# Aedes aegypti 5567383 (Proteasome subunit alpha type)

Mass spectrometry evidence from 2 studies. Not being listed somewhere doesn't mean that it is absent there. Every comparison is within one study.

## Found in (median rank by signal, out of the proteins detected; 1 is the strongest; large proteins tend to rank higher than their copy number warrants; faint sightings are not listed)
* Aag-2 cells	no. 170 of 1400 (1 study)
* Aag-2 cells (Aedes aegypti with Chikungunya virus)	no. 170 of 1300 (1 study)
* embryo (Aedes aegypti with Wolbachia pipientis)	no. 340 of 1000 (1 study)
* testis (Aedes aegypti with Wolbachia pipientis)	no. 620 of 2400 (1 study)